Title: Sus scrofa KRT20 – Keratin, type I cytoskeletal 20

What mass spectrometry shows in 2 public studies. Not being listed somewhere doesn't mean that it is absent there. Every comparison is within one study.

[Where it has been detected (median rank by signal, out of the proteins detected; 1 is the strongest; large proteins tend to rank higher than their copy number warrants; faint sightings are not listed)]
ileum [no. 6 of 3300 (1 study)]
jejunum [no. 10 of 3500 (1 study)]
cecum [no. 12 of 3500 (1 study)]
proximal colon [no. 13 of 3500 (1 study)]
duodenum [no. 14 of 3500 (1 study)]
stomach pylorus [no. 15 of 3000 (1 study)]
distal colon [no. 52 of 3200 (1 study)]
jejunum [no. 76 of 1300 (1 study)]
stomach fundus [no. 190 of 2400 (1 study)]
jejunum (Sus scrofa domesticus with Porcine epidemic diarrhea virus) [no. 180 of 1300 (1 study)]

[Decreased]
PEDV infection vs uninfected control [jejunum of 7-day-old piglets]: 2.7x (n=7)

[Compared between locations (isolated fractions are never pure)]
jejunum vs proximal colon [gastrointestinal mucus of adult pig]: 1.3x higher (n=3)